Canis lupus EFEMP2, EGF containing fibulin extracellular matrix protein 2

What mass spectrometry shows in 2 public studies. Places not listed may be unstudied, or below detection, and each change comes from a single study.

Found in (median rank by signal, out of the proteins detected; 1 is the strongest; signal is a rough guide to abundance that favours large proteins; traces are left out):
- cerebrospinal fluid  rank 150 of 1000 (1 study)
- mammary tumor  rank 1100 of 2000 (1 study)

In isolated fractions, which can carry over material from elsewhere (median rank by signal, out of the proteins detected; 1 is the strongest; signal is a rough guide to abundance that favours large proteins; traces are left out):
- cerebrospinal fluid, SEC fraction 4  rank 69 of 1100 (1 study)
- cerebrospinal fluid, SEC fraction 5  rank 73 of 1200 (1 study)
- cerebrospinal fluid, extracellular vesicles  rank 99 of 1300 (1 study)
- cerebrospinal fluid, depleted of abundant proteins  rank 110 of 1100 (1 study)

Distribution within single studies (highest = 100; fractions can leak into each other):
- fractions of cerebrospinal fluid: SEC fraction 4 100, SEC fraction 5 65, extracellular vesicles 56, depleted of abundant proteins 50, down to whole 31

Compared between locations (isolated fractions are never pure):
- SEC fraction 3 (EV-enriched) vs intact CSF — pooled cerebrospinal fluid from dogs — 1.8-fold higher (n=3)
- SEC fraction 3 vs SEC fraction 4 — pooled cerebrospinal fluid from dogs — 2.5-fold lower (n=3)